Escherichia coli gatD (Galactitol 1-phosphate 5-dehydrogenase) [P0A9S3]

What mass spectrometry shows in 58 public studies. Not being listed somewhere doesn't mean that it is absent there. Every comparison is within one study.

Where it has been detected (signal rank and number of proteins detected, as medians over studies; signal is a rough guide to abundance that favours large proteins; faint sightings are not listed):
- cultured cells (Escherichia coli with Piromyces finnis): rank 25 of 1600 (1 study)
- cultured cells (Escherichia coli with Escherichia phage hildybeyeler): rank 180 of 2400 (1 study)
- adhered cells: rank 180 of 1000 (1 study)
- cultured cells: rank 340 of 1700 (43 studies, middle half 190 to 570)
- biofilm: rank 450 of 2100 (2 studies, 390 to 500)
- cultured cells (Escherichia coli with Escherichia virus T7): rank 750 of 2700 (1 study)
- cultured cells (Escherichia coli with Eggerthella lenta): rank 680 of 1300 (1 study)

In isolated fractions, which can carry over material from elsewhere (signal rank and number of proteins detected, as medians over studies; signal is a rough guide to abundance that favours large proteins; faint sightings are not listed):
- cultured cells, Tris-soluble fraction: rank 110 of 830 (1 study)
- cultured cells, outer membrane: rank 86 of 400 (1 study)
- cultured cells, membrane vesicles, gradient fraction 8: rank 270 of 2000 (1 study)
- cultured cells, insoluble fraction: rank 240 of 1500 (2 studies, 180 to 310)
- cultured cells, membrane vesicles: rank 270 of 1500 (1 study)
- cultured cells, membrane vesicles, gradient fraction 10: rank 260 of 1100 (1 study)
- cultured cells, membrane vesicles, gradient fraction 7: rank 370 of 2000 (1 study)
- cultured cells, membrane vesicles, gradient fraction 11: rank 390 of 1900 (1 study)
- cultured cells, soluble high molecular weight fraction: rank 390 of 1800 (1 study)
- cultured cells, membranes: rank 430 of 2000 (1 study)
- cultured cells, membrane vesicles, gradient fraction 6: rank 470 of 2000 (1 study)
- cultured cells, membrane vesicles, gradient fraction 5: rank 550 of 2000 (1 study)
- cultured cells, membrane vesicles, gradient fraction 4: rank 570 of 2000 (1 study)

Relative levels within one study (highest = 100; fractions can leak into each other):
- fractions of cultured cells: membrane vesicles, gradient fraction 8 100, membrane vesicles 84, membrane vesicles, gradient fraction 7 71, membrane vesicles, gradient fraction 11 66, down to membrane vesicles, gradient fraction 3 41
- fractions of cultured cells: Tris-soluble fraction 100, Tris/SDS-soluble fraction 66, Tris/Triton X-100-soluble fraction 34

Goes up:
- dnaKJ and lon deletion vs wild type, in Escherichia coli MG1655 cells grown in LB: 1.7-fold (n=2)
- CP4-57 prophage deletion vs wild type, mid-log in LB, in Escherichia coli BW25113 cultures: 3.2-fold (n=3)
- ssrA deletion vs wild type, mid-log in LB, in Escherichia coli BW25113 cultures: 3.4-fold (n=3)
- CP4-57 prophage deletion vs wild type, both with pMW118 vector, in Escherichia coli BW25113 cultures carrying the pMW118 vector: 3.5-fold (n=3)
- ssrA deletion vs wild type, both with pMW118 vector, in Escherichia coli BW25113 cultures carrying the pMW118 vector: 4.5-fold (n=3); this study has 2 more such comparisons
- 5x rnpA49 amplification vs rnpA49 parent, both at 40 C, in Escherichia coli K-12 MG1655 cultures: 1.7-fold (n=2)
- tusA deletion vs wild type, in Escherichia coli BW25113 cells grown anaerobically in LB with nitrate: 3-fold (n=3)
- mnmA deletion vs wild type, in Escherichia coli BW25113 cells grown anaerobically in LB with nitrate: 2.1-fold (n=3)
- 0.05 mM IPTG vs no IPTG, phaB plasmid, in engineered E. coli strain MX203 cultures: 1.6-fold (n=3)
- 0.5 mM IPTG vs no IPTG, phaB plasmid, in engineered E. coli strain MX203 cultures: 2.3-fold (n=3)

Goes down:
- editing-deficient IleRS vs wild-type IleRS, both with clpB deletion and valine added, in Escherichia coli K-12 cells: 3.6-fold (n=4)
- editing-deficient IleRS vs wild-type IleRS, both with clpB deletion and norvaline added, in Escherichia coli K-12 cells: 2.9-fold (n=4)
- valine added vs no addition, editing-deficient IleRS with clpB deletion, in Escherichia coli K-12 cells: 5.7-fold (n=4)
- norvaline added vs no addition, editing-deficient IleRS with clpB deletion, in Escherichia coli K-12 cells: 2.7-fold (n=4); this study has 2 more such comparisons
- fur deletion vs wild type, anaerobic growth, in Escherichia coli K-12 MG1655 cells grown in MOPS glucose minimal medium: 1.6-fold (n=3)
- 90 min outgrowth vs stationary phase (0 min), in Escherichia coli K-12 cells growing in LB: 3.3-fold (n=2)
- sdsR deletion vs wild type, in Escherichia coli K-12 MG1655 cells grown in Gutnick minimal medium and nitrogen-starved for 24 h: 1.4-fold (n=3)
- hfq deletion vs wild type, in Escherichia coli K-12 MG1655 cells grown in Gutnick minimal medium and nitrogen-starved for 24 h: 3.7-fold (n=3)
- nitroxoline-resistant mutant M1 vs wild type, in Escherichia coli ATCC 25922 grown to early stationary phase in Mueller-Hinton broth: quantified only in wild type (n=4)
- nitroxoline-resistant mutant M7 vs wild type, in Escherichia coli ATCC 25922 grown to early stationary phase in Mueller-Hinton broth: quantified only in wild type (n=4)
- nitroxoline-resistant mutant M10 vs wild type, in Escherichia coli ATCC 25922 grown to early stationary phase in Mueller-Hinton broth: quantified only in wild type (n=4)
- lon E240K suppressor vs rnpA49 parent, both at 30 C, in Escherichia coli K-12 MG1655 cultures: 2.1-fold (n=2)
- lon E240K suppressor vs rnpA49 parent, both at 40 C, in Escherichia coli K-12 MG1655 cultures: 1.6-fold (n=2)
- K4M* strain vs K4e parental strain, during mevalonate production, in engineered formatotrophic Escherichia coli K4 strains carrying the mevalonate pathway plasmid: 3.3-fold (n=4)
- evolved K4Me1 vs K4e parental strain, during mevalonate production, in engineered formatotrophic Escherichia coli K4 strains carrying the mevalonate pathway plasmid: 4.6-fold (n=4)
- tolC ybjP double deletion vs wild type, exponential phase, in Escherichia coli BW25113 cells grown in Mueller Hinton broth, exponential phase: 1.9-fold (n=3)
- Resc4 expression vs natural metC expression, in soluble fraction of E. coli delta metC cells grown in minimal medium to stationary phase: 2.3-fold (n=3)

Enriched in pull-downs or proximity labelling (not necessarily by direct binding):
- Ap4A photoaffinity probe with UV vs beads only, in streptavidin pull-downs from wild-type Escherichia coli cell lysate: 4.1-fold (n=3)
- DXPS pull-down vs blank control, in pull-downs from Escherichia coli MG1655 lysate with His-tag immobilized DXPS: 2-fold (n=3, technical repeats)

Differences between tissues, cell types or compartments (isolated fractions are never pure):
- Tris/Triton X-100-soluble fraction vs Tris-soluble fraction, in Escherichia coli K-12 MG1655 cells grown in LB to early stationary phase: 1.7-fold lower (n=3)
- Tris/SDS-soluble fraction vs Tris-soluble fraction, in Escherichia coli K-12 MG1655 cells grown in LB to early stationary phase: 1.6-fold lower (n=3)